== AAT1 – Aspartate transaminase, Candida albicans ==

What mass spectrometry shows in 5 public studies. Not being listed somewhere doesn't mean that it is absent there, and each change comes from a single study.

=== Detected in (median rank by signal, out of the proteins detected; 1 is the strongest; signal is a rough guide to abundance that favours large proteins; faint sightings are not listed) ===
* bone marrow-derived macrophages (Mus musculus with Candida albicans)	no. 350 of 9300 (1 study)
* cultured cells	no. 240 of 3600 (3 studies, 100 to 440)

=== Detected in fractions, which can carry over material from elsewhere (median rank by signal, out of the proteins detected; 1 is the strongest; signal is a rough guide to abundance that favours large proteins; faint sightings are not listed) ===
* cultured cells, mitochondria	no. 33 of 2000 (1 study)

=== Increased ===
* Lee medium vs YNB minimal medium — Candida albicans SC5314 cells — 1.6× (n=4)
* Spider medium vs YNB minimal medium — Candida albicans SC5314 cells — 1.5× (n=4)